== Danio rerio cand1, Cullin-associated NEDD8-dissociated protein 1 ==

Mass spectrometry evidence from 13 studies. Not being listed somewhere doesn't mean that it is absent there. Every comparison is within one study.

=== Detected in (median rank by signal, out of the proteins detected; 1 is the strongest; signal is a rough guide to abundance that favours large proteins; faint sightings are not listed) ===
sperm [#110 of 4700 (1 study)]
PAC2 cells [#140 of 6400 (1 study)]
gastrointestinal tract [#180 of 1700 (1 study)]
testis [#260 of 1100 (1 study)]
larva [#490 of 3700 (2 studies, 370 to 600)]
embryo [#410 of 1500 (1 study)]
eye [#580 of 2700 (1 study)]
atrium [#880 of 5300 (1 study)]
ventricle [#980 of 5000 (1 study)]
liver [#1200 of 5200 (1 study)]
larval trunk [#1300 of 5700 (1 study)]
endothelial cells [#970 of 2000 (1 study)]

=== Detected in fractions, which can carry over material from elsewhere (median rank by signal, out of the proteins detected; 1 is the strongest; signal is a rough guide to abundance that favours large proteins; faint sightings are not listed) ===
lens, cortex [#380 of 1600 (1 study)]
lens, nucleus [#400 of 1500 (1 study)]